Bordetella pertussis BP2403, Electron transfer flavoprotein-ubiquinone oxidoreductase

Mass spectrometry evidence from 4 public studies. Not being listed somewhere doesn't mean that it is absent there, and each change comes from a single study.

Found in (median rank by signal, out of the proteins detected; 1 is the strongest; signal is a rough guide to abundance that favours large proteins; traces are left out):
cultured cells; #550 of 1500 (4 studies, 420 to 660)

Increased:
hfq deletion vs wild type, both in iron-replete medium [Bordetella pertussis Tohama I cultured in Steiner-Scholte medium]: 2-fold (n=4)
hfq deletion vs wild type, both in iron-depleted medium [Bordetella pertussis Tohama I cultured in Steiner-Scholte medium]: quantified only in hfq mutant iron-depleted (n=4)

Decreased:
iron-depleted vs iron-replete medium, wild type [Bordetella pertussis Tohama I cultured in Steiner-Scholte medium]: quantified only in WT iron-replete (n=4)
iron-depleted vs iron-replete medium, hfq mutant [Bordetella pertussis Tohama I cultured in Steiner-Scholte medium]: 6.4-fold (n=4)